## XP_003131576.3 (importin subunit beta-1), Sus scrofa

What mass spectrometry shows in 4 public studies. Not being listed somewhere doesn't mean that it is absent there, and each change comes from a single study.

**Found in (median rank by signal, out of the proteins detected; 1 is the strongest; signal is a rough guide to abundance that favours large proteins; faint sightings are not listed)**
  muscle satellite cells | no. 220 of 2700 (1 study)
  skeletal muscle (thigh) | no. 400 of 1700 (1 study)
  skeletal muscle | no. 420 of 1800 (2 studies, 400 to 450)
  heart | no. 440 of 1700 (1 study)
  biceps femoris muscle | no. 340 of 910 (1 study)
  skeletal muscle (upper arm) | no. 450 of 1600 (1 study)
  triceps brachii muscle | no. 380 of 950 (1 study)
  mandibular alveolar bone | no. 270 of 400 (1 study)